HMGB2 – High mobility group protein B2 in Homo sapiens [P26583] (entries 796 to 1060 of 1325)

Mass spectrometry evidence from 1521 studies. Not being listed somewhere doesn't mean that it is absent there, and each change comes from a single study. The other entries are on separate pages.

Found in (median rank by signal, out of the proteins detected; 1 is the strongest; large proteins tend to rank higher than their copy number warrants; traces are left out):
hepatic stellate cells: no. 2500 of 6400 (1 study)
pleura: no. 2300 of 5500 (1 study)
LM2 cells: no. 2800 of 7400 (1 study)
primary hepatocytes: no. 2400 of 5400 (2 studies, 2300 to 2500)
carotid atherosclerotic plaque: no. 1800 of 3000 (2 studies, 1100 to 2500)
retinal pigment epithelium: no. 2900 of 7100 (1 study)
hippocampus: no. 2200 of 4200 (1 study)
HFFF-TERT fibroblasts (Homo sapiens with human cytomegalovirus): no. 2600 of 5800 (1 study)
pheochromocytoma cells: no. 2100 of 3600 (1 study)
HSC-6 cells: no. 2000 of 3200 (1 study)
iris: no. 1900 of 2800 (1 study)
Tig120 fibroblasts: no. 2100 of 3500 (1 study)
nasal mucosa: no. 2300 of 4000 (1 study)
kidney tubular epithelial cells: no. 3500 of 9200 (1 study)
DU145 cells: no. 2900 of 6200 (2 studies, 1500 to 4200)
brown adipocytes: no. 2000 of 3100 (1 study)
coronary artery smooth muscle cells: no. 2200 of 3600 (2 studies, 2000 to 2400)
right atrial appendage: no. 2300 of 3900 (1 study)
bone marrow stromal cells: no. 2000 of 2800 (2 studies, 1100 to 2800)
colon goblet cells: no. 3100 of 6800 (1 study)
white matter: no. 2300 of 3600 (3 studies, 1500 to 4000)
SCC-25 cells: no. 2200 of 3300 (1 study)
RERF-LC-KJ cells: no. 2200 of 3300 (1 study)
organotypic epidermis: no. 3200 of 6700 (1 study)
low-grade serous ovarian cancer cells: no. 2300 of 3400 (1 study)
cultured adipocytes: no. 3100 of 6000 (1 study)
aortic valve: no. 2500 of 3800 (1 study)
hepatocytes: no. 2900 of 4500 (1 study)
placenta barrier model: no. 3600 of 7000 (1 study)
kidney tubules: no. 3000 of 5000 (1 study)
N/TERT-1 keratinocytes: no. 4200 of 6900 (1 study)
kidney tubulointerstitium: no. 4600 of 6800 (1 study)

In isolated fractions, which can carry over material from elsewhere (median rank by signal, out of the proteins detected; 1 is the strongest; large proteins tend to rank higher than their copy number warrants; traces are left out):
MDA-MB-231 cells, perchloric acid-soluble fraction: no. 3 of 540 (1 study)
HD-MB03 cells, nucleus: no. 25 of 2200 (1 study)
MDA-MB-231 cells, mitochondria: no. 28 of 2100 (1 study)
U-87 MG cells, histones: no. 12 of 320 (1 study)
KBM-7 cells, chromatin: no. 50 of 3200 (1 study)
SU-DHL-5 cells, chromatin: no. 53 of 3400 (1 study)
RPE1 cells, DNA-protein cross-links: no. 44 of 2200 (1 study)
BEAS-2B cells, nucleus: no. 63 of 3600 (1 study)
neutrophils, neutrophil extracellular traps: no. 29 of 640 (1 study)
kidney organoids, cellular fraction: no. 74 of 4100 (1 study)
HAP1 cells, nucleus: no. 66 of 2400 (1 study)
HCT116 cells, nucleoli: no. 44 of 970 (1 study)
MCF7 cells, membrane and organelle fraction: no. 65 of 1800 (1 study)
neutrophils, cytosol: no. 63 of 1500 (1 study)
neuroblastoma tumoroids, culture medium: no. 61 of 1200 (1 study)
HEK293 cells, nucleus: no. 65 of 1200 (1 study)
HCT116 cells, culture medium: no. 100 of 2400 (2 studies, 69 to 130)
T47D cells, mitochondria: no. 95 of 2100 (1 study)
tumoroids, culture medium: no. 58 of 760 (1 study)
MEG-01 cells, secretome: no. 100 of 2300 (1 study)
SW480 cells, culture medium: no. 130 of 3700 (2 studies, 71 to 200)
LoVo cells, culture medium: no. 100 of 2100 (1 study)
pancreatic ductal adenocarcinoma cells, secretome: no. 130 of 3100 (1 study)
BLaER1 cells, chromatin: no. 160 of 4800 (1 study)
fetal cortex cerebroids, cellular CHAPS-soluble fraction: no. 120 of 2700 (1 study)
HEK293 cells, extracellular vesicles: no. 65 of 770 (1 study)
retina, RIPA buffer extract: no. 160 of 4600 (1 study)
MCF-12F cells, mitochondria: no. 110 of 2100 (1 study)
MDS-L cells, nucleus: no. 120 of 2400 (1 study)
neuroblastoma xenograft, plasma membrane: no. 160 of 4300 (1 study)
MDA-MB-231 cells, nucleus: no. 170 of 4600 (1 study)
LS1034 cells, culture medium: no. 190 of 5700 (1 study)
wound fluid, peptide fraction (<30 kDa filtrate): no. 73 of 840 (1 study)
THP-1 macrophages, culture medium: no. 85 of 970 (3 studies, 60 to 130)
HAP1 cells, mitochondria: no. 150 of 2700 (1 study)
kidney organoids, extracellular matrix: no. 170 of 3500 (1 study)
NGP cells, plasma membrane: no. 210 of 5500 (1 study)
HL-60 cells, nucleus: no. 120 of 1900 (1 study)
stomach, ultrafiltrate below 10 kDa: no. 120 of 1700 (1 study)
REH cells, nucleus: no. 110 of 1400 (1 study)
HEK293F cells, microsomes: no. 180 of 3500 (1 study)
MDA-MB-231 cells, cytosol: no. 200 of 4200 (1 study)
HEK293 cells, nucleoplasm: no. 190 of 3700 (2 studies, 75 to 310)
HEK293F cells, nucleus: no. 230 of 5100 (1 study)
NCI-H2081 cells, culture medium: no. 120 of 1400 (1 study)
circulating angiogenic cells, culture medium: no. 110 of 1100 (1 study)
coronary artery endothelial cells, nucleus: no. 110 of 1200 (1 study)
HL-60 cells, SMA-resistant membranes: no. 130 of 1400 (1 study)
umbilical vein endothelial cells, mitochondria (Homo sapiens with Acinetobacter baumannii): no. 180 of 2600 (1 study)
HEK293F cells, cytoplasm: no. 270 of 5700 (1 study)
MCF7 cells, nucleus: no. 110 of 980 (1 study)
LNCaP cells, extracellular vesicles: no. 230 of 3800 (1 study)
U2OS cells, nucleus: no. 210 of 3100 (1 study)
HCC4011 cells, culture medium: no. 110 of 850 (1 study)
saliva, extracellular vesicles: no. 130 of 1100 (1 study)
SW1573 cells, culture medium: no. 120 of 970 (1 study)
COLO 205 cells, culture medium: no. 190 of 2200 (1 study)
KM12L4a cells, culture medium: no. 220 of 2700 (1 study)
HT-29 cells, culture medium: no. 200 of 2200 (1 study)
BEAS-2B cells, cytoplasm: no. 260 of 3800 (1 study)
NCCIT cells, membranes: no. 260 of 3400 (1 study)
HEK293 cells, soluble fraction: no. 290 of 4300 (1 study)
H2228 cells, culture medium: no. 160 of 1300 (1 study)
breast cancer cell lines, culture medium: no. 170 of 1500 (1 study)
HNSCC cell lines, culture medium: no. 250 of 3000 (1 study)
cerebral organoids, extracellular vesicles: no. 160 of 1300 (1 study)
spinal microtissues, culture medium: no. 140 of 830 (1 study)
HCT116 cells, nucleus: no. 280 of 3500 (3 studies, 260 to 1300)
H1703 cells, culture medium: no. 160 of 1100 (1 study)
NALM-6 cells, SMA-resistant membranes: no. 120 of 580 (1 study)
U2OS cells, mitochondria: no. 220 of 2100 (1 study)
umbilical vein endothelial cells, mitochondria: no. 270 of 2900 (1 study)
apoptotic bodies, extracellular vesicles: no. 240 of 2200 (1 study)
OE21 cells, culture medium: no. 180 of 1200 (1 study)
MIA PaCa-2 cells, membranes: no. 250 of 2300 (1 study)
naive pluripotent stem cells, chromatin: no. 390 of 5600 (1 study)
U2OS cells, mitochondria-enriched membranes: no. 330 of 3900 (1 study)
pancreatic cancer cells, culture medium: no. 200 of 1300 (1 study)
HS-5 cells, culture medium: no. 240 of 1900 (1 study)
MIA PaCa-2 cells, culture medium: no. 290 of 2500 (3 studies, 250 to 360)
AsPC-1 cells, culture medium: no. 210 of 1300 (1 study)
WI-26 fibroblasts, culture medium: no. 270 of 2000 (1 study)
SUIT-2 cells, culture medium: no. 260 of 1900 (1 study)
fibroblasts, nucleus: no. 500 of 6600 (1 study)
brain microvascular endothelial cells, extracellular vesicles: no. 330 of 2900 (1 study)
SH-SY5Y cells, plasma membrane: no. 420 of 4600 (1 study)
breast cancer bone metastatic cells, Dact1 condensates: no. 200 of 1100 (1 study)
MOLM-13 cells, mitochondria: no. 290 of 2100 (1 study)
fibroblasts, nucleus (Homo sapiens with Murine respirovirus): no. 510 of 6600 (1 study)
1411H cells, culture medium: no. 200 of 990 (1 study)
pancreatic cancer stem cells, culture medium: no. 240 of 1400 (1 study)
HEK293 cells, culture medium: no. 320 of 2500 (1 study)
Caco-2 cells, culture medium: no. 290 of 2100 (2 studies, 97 to 490)
retina, lysis buffer extract: no. 440 of 4400 (1 study)
HCC4018 cells, culture medium: no. 250 of 1500 (1 study)
OMM2.5 cells, extracellular vesicles: no. 270 of 1600 (1 study)
HEK293F cells, sucrose cushion pellet: no. 300 of 2000 (1 study)
HEK293 cells, Sarkosyl-soluble fraction: no. 390 of 3300 (1 study)
H522 cells, culture medium: no. 240 of 1300 (1 study)
Jurkat cells, SMA-resistant membranes: no. 260 of 1500 (1 study)
H1975 cells, culture medium: no. 230 of 1200 (1 study)
retina, extracellular vesicles: no. 240 of 1300 (1 study)
3D bone model, culture medium: no. 330 of 2300 (1 study)
HepG2 cells, culture medium: no. 240 of 1100 (1 study)
Jurkat cells, nucleus: no. 310 of 1900 (1 study)
HEK293F cells, cytosol: no. 380 of 2900 (1 study)
brain microvascular endothelial cells, culture medium: no. 290 of 1700 (1 study)
hippocampus, RIPA buffer extract: no. 460 of 4200 (1 study)
NBL-S cells, plasma membrane: no. 510 of 4800 (1 study)
U937 cells, culture medium: no. 340 of 2100 (1 study)
HaCaT cells, culture medium: no. 270 of 1300 (1 study)
Huh7 cells, cytoplasm: no. 580 of 5700 (1 study)
ASC52telo cells, extracellular vesicles: no. 470 of 3700 (1 study)
MCF-7 cells, extracellular vesicles: no. 360 of 2100 (1 study)
iPSC-derived cardiomyocytes, culture medium: no. 300 of 1500 (1 study)
H3255 cells, culture medium: no. 230 of 840 (1 study)
RKO cells, culture medium: no. 380 of 2200 (1 study)
NB-19 cells, culture medium: no. 230 of 750 (1 study)
PANC-1 cells, culture medium: no. 330 of 1600 (3 studies, 260 to 400)
iPSC-derived cardiac fibroblast matrix, decellularized extracellular matrix: no. 640 of 5700 (1 study)
colorectal cancer cell lines, culture medium: no. 540 of 4100 (1 study)
HBEC34-KT cells, culture medium: no. 320 of 1400 (1 study)
pancreatic cancer cell lines, cell surface: no. 520 of 3600 (1 study)
MDA-MB-231 cells, culture medium: no. 440 of 2300 (2 studies, 230 to 660)
Huh7 cells, nucleus: no. 610 of 4200 (1 study)
KG-1a cells, SMA-resistant membranes: no. 500 of 2700 (1 study)
KU812 cells, RNA-binding proteome: no. 360 of 1400 (1 study)
HPDE cells, culture medium: no. 440 of 2000 (1 study)
PLB-985 cells, extracellular vesicles: no. 380 of 1400 (1 study)
HEK293 cells, mitochondria: no. 720 of 5200 (4 studies, 510 to 1400)
K562 cells, lysosomes: no. 630 of 3700 (1 study)
glioblastoma cells, mitochondria-associated membranes: no. 900 of 7500 (1 study)
K562 cells, NP-40-soluble fraction: no. 780 of 5400 (1 study)
induced pluripotent stem cells, culture medium: no. 430 of 1600 (1 study)
JEG-3 cells, extracellular vesicles (Homo sapiens with Zika virus): no. 450 of 1600 (1 study)
appendix, lysosome-enriched fraction: no. 540 of 2100 (1 study)
lung, soluble fraction: no. 560 of 2300 (1 study)
pancreatic cancer cell lines, culture medium: no. 650 of 2900 (2 studies, 460 to 840)
MM.1S cells, cell surface: no. 650 of 2900 (1 study)
Man-13 embryonic stem cells, culture medium: no. 580 of 2300 (1 study)
SK-N-BE(2)-C cells, plasma membrane: no. 850 of 4900 (1 study)
BxPC-3 cells, culture medium: no. 650 of 2600 (1 study)
dental pulp stem cells, culture medium: no. 610 of 2300 (1 study)
THP-1 cells, culture medium: no. 570 of 2000 (1 study)
colorectal cancer organoids, culture medium: no. 780 of 3700 (1 study)
NCI-H358 tumoroids, extracellular matrix extract: no. 650 of 2500 (1 study)
HEK293 cells, chromatin: no. 880 of 4500 (1 study)
foreskin fibroblasts, cytoplasm: no. 1000 of 5900 (1 study)
glioblastoma cells, culture medium: no. 650 of 2300 (2 studies, 630 to 660)
NB-EBC1 cells, plasma membrane: no. 960 of 5000 (1 study)
HCT116 cells, cytoplasm: no. 780 of 3200 (1 study)
Kelly cells, plasma membrane: no. 800 of 3400 (1 study)
HCT116 cells, membranes: no. 770 of 3100 (2 studies, 630 to 920)
hippocampus, lysis buffer extract: no. 930 of 4300 (1 study)
ARPE-19 cells, early endosomes: no. 740 of 2600 (1 study)
HEK293T cells, microsomes: no. 1200 of 6400 (1 study)
IMR-90 cells, soluble fraction: no. 1200 of 7100 (1 study)
HUVEC, culture medium: no. 840 of 3100 (1 study)
fibroblasts, mitochondria-enriched membranes: no. 840 of 3100 (1 study)
HCT116 cells, mitochondria: no. 800 of 2700 (1 study)
lung cancer cell lines, culture medium: no. 990 of 4100 (1 study)
HEK293T cells, lysosomes: no. 810 of 2700 (1 study)
Jurkat cells, extracellular vesicles: no. 1100 of 4600 (1 study)
IMR-5 cells, plasma membrane: no. 1100 of 4500 (1 study)
16HBE14o- cells, microvesicles: no. 1000 of 3800 (1 study)
HEK293 cells, cytosol: no. 980 of 3500 (1 study)
SK-N-AS cells, plasma membrane: no. 1100 of 4400 (1 study)
iPSC-derived motor neurons, synaptosomes: no. 990 of 3300 (1 study)
fibroblasts, cytosol (Homo sapiens with Murine respirovirus): no. 1400 of 5900 (1 study)
fibroblasts, cytosol: no. 1500 of 6100 (1 study)
spinal cord, synaptoneurosomes: no. 1600 of 5500 (1 study)
fibroblasts, organelles (Homo sapiens with Murine respirovirus): no. 1800 of 6700 (1 study)
fibroblasts, organelles: no. 1800 of 6700 (1 study)

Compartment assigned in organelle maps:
chromatin: U2OS cells, THP-1 cells, CFBE41o- cells, A549 cells
nucleus: NCI-H1568 cells, NCI-H2009 cells, HEK293 cells, iNeurons, HCT116 cells

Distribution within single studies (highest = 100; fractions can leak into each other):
haematopoietic and lymphoid cancer cell lines 100, large intestine cancer cell lines 48, stomach cancer cell lines 42, breast cancer cell lines 38, down to biliary tract cancer cell lines 16
MCF7 cells 100, HCC1569 cells 85, LCC2 cells 66, HCC70 cells 62, down to SK-BR-3 cells 36
neural progenitor cells 100, induced pluripotent stem cells 43, cortical neurons 21
Kupffer cells 100, liver sinusoidal endothelial cells 18, hepatic stellate cells 2, hepatocytes 1
embryoid bodies 100, foreskin fibroblasts 42, induced pluripotent stem cells 40
HT-29 cells 100, RKO cells 70, induced pluripotent stem cells 45
embryoid bodies 100, embryonic stem cells 51, foreskin fibroblasts 32
embryoid bodies 100, embryonic stem cells 56, foreskin fibroblasts 43
ECRF24 cells 100, ACHN cells 88, Caki-1 cells 81, Caki-2 cells 76, down to A-498 cells 48
SEM cells cell surface 100, BV-173 cells cell surface 88, KOPN-8 cells cell surface 74, RS4;11 cells cell surface 50, down to EBV B lymphoblastoid cells cell surface 15
SET-2 cells 100, PL-21 cells 92, OCI-AML2 cells 82, HEL92.1.7 cells 76, down to KG-1 cells 29
RPMI-7951 cells 100, A375 cells 78, SH-4 cells 74, SK-MEL-1 cells 71, down to G-361 cells 33
COG-LL-319h cells 100, HPB-ALL cells 95, 380 cells 95, MHH-CALL-3 cells 90, down to A3 cells 39
COR-L24 cells 100, TT cells 38, SU.86.86 cells 34, KYSE-270 cells 17
PL45 cells 100, AsPC-1 cells 64, MIA PaCa-2 cells 63, Hs 766T cells 18
embryonic stem cells 100, 2102Ep cells 46, foreskin fibroblasts 29
medial ganglionic eminence 100, lateral ganglionic eminence 92, dorsal subventricular zone 54, striatum 38, down to subplate 12
MKN cells 100, NUGC cells 91, HFE cells 46
induced pluripotent stem cells 100, HUVEC 33, iPSC-derived endothelial cells 15
Jurkat cells 100, SK-N-AS cells 55, HEK293T cells 40, CAL-33 cells 30
pelvis 100, vertebra 42, skull 38
stromal vascular fraction 100, white adipose tissue 83, adipocytes 27
HCT116 cells 100, HEK293T cells 59, U2OS cells 59, RPE1 cells 52
HepG2 cells 100, Huh7 cells 87, HLE cells 85, HLF cells 83, down to SNU-182 cells 24
Jurkat cells 100, K562 cells 95, LPS141 cells 67, MCF7 cells 65, down to NCI-H2030 cells 23
H929 cells extracellular vesicles 100, MM.1S cells extracellular vesicles 74, U266 cells extracellular vesicles 6
colorectal cancer cell lines culture medium 100, pancreatic cancer cell lines culture medium 75, lung cancer cell lines culture medium 57, cancer-associated fibroblasts culture medium 39
Panc 10.05 cells 100, HPAC cells 69, MIA PaCa-2 cells 48, PANC-1 cells 48, down to SW1990 cells 23
GIN31 cells 100, GIN28 cells 86, GIN8 cells 48, astrocytes 34
GIN31 cells membranes 100, astrocytes membranes 72, GIN28 cells membranes 59, GIN8 cells membranes 32
PANC-1 cells 100, PANC-1 and stellate cell co-culture 86, pancreatic stellate cells 31
fractions of neural stem cells: nucleus 100, whole 37, cytosol 23
MDA-MB-231 cells mitochondria 100, T47D cells mitochondria 41, MCF-12F cells mitochondria 16
NOMO-1 cells 100, MOLM-16 cells 46, K562 cells 38
fractions of HEK293T cells: microsomes 100, whole 43, REEP5-positive ER membrane vesicles 43
fractions of aorta: anion exchange early peak 100, whole extract 17, anion exchange late peak 11
fractions of MDA-MB-231 cells: large extracellular vesicles 100, small extracellular vesicles 94, blebbisomes 21, motile vesicles 7

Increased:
human 22Rv1 prostate cancer cells | PeS-9 (4 µM, 48 h) vs DMSO vehicle | 1.8x (n=3)
human acute myeloid leukaemia cells | TGS1 knockdown vs control shRNA | 1.9x (n=3)
primary human brain astrocytes cultured from healthy cortical tissue | SARS-CoV-2 infection vs mock | 2.2x (n=3)
primary human brain astrocytes cultured from healthy cortical tissue | HIV-1 and SARS-CoV-2 co-infection vs mock | 2.8x (n=3)
chromatin fraction of human BLaER1 cells | 24 h after induction vs uninduced, both DMSO vehicle | 1.8x (n=3)
large extracellular vesicles isolated from blood plasma of healthy adults | 7 days storage vs immediate processing, citrate tube | quantified only in Citrate 7 d (n=3)
surgically resected breast tissue from patients with triple-negative breast cancer | triple-negative breast tumor vs matched adjacent non-tumor tissue | 2.4x (n=9)
human C3A hepatocellular carcinoma cells | 3D culture vs 2D culture | 2.3x (n=3)
human Calu-3 cells | SARS-CoV-2 infection (24 h) vs mock | 1.8x (n=3)
human cerebral organoids derived from stem cells | day 25 vs day 0 of differentiation | 1.8x (n=4)
human cerebral organoids derived from stem cells | day 43 vs day 0 of differentiation | 2.1x (n=4)
human cerebral organoids derived from stem cells | day 70 vs day 0 of differentiation | 1.3x (n=4)
colon tissue from colorectal cancer patients | colorectal cancer tumor vs adjacent normal tissue | 1.5x (n=45)
cultured human cells (FamC set) | Torin vs DMSO | 1.5x (n=4)
embryoid bodies differentiated from human hi12 iPSCs vs human hi12 induced pluripotent stem cells | embryoid bodies vs iPSCs | 2.5x (n=3)
embryoid bodies differentiated from human H9 embryonic stem cells vs human H9 embryonic stem cells | embryoid body differentiation vs undifferentiated stem cells | 1.9x (n=3)
embryoid bodies differentiated from human HS980 embryonic stem cells vs human HS980 embryonic stem cells | embryoid body differentiation vs undifferentiated stem cells | 1.8x (n=3)
FACS-sorted erythroid cells from in vitro differentiation of human CD34+ hematopoietic stem and progenitor cells | polychromatophilic stage vs late basophilic stage | 1.8x (n=4)
esophageal epithelial biopsies from adults | eosinophilic esophagitis vs healthy control | 1.7x (n=10)
laser-microdissected epithelial cells from human fallopian tube lesions and high-grade serous carcinoma | invasive carcinoma vs FOXJ1-negative epithelium | 1.6x (n=6)